Rattus norvegicus LOC100364427, 40S ribosomal protein S12 [A0A8I6AKK1]

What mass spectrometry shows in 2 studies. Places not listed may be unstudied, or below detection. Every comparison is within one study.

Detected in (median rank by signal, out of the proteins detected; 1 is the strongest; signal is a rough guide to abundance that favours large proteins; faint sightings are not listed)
  lung	no. 410 of 5100 (1 study)
  skeletal muscle	no. 390 of 3400 (1 study)
  neurointermediate lobe of pituitary	no. 1300 of 7000 (1 study)